# Transducin/WD40 repeat-like superfamily protein (TWD40-2) in Arabidopsis thaliana

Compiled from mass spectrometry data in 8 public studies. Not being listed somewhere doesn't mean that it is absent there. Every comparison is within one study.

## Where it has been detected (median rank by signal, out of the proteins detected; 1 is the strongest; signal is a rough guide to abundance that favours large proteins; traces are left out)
  seed — rank 2600 of 7800 (1 study)
  seedling — rank 2400 of 5800 (3 studies, 1400 to 4100)
  mature pollen — rank 2200 of 3700 (1 study)

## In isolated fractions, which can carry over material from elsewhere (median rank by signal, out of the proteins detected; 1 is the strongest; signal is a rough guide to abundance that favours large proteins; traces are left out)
  inflorescence, nuclei-enriched extract — rank 580 of 3200 (1 study)
  seed, polysomes — rank 910 of 6400 (1 study)
  cell suspension culture, soluble fraction — rank 1200 of 6000 (1 study)
  seed, monosomes — rank 1700 of 6300 (1 study)

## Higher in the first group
  imbibed (48 h) vs freshly harvested seeds, polysomal fraction, in seeds of Arabidopsis thaliana accession Col-0: 3.5x (n=3)

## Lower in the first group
  Cvi-0 vs Col-0, imbibed seeds, monosomal fraction, in seeds of Arabidopsis thaliana accession Cvi-0 vs seeds of Arabidopsis thaliana accession Col-0: 2.4x (n=3)